## armc1l (Armadillo repeat-containing protein 1) in Danio rerio [F1R385]

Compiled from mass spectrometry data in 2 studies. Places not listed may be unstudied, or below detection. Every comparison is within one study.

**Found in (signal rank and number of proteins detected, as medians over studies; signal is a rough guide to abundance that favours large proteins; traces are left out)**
- sperm: #2600 of 4700 (1 study)
- PAC2 cells: #4100 of 6400 (1 study)

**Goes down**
- zebrafish PAC2 embryonic cell line cultured cells | day 14 (stationary phase) vs day 8 (exponential phase) | 4-fold (n=4)
- zebrafish PAC2 embryonic cell line cultured cells | day 28 (late stationary phase) vs day 4 (early exponential phase) | 8.7-fold (n=3)
- zebrafish PAC2 embryonic cell line cultured cells | day 18 (early stationary phase) vs day 7 (mid-exponential phase) | 5.4-fold (n=3)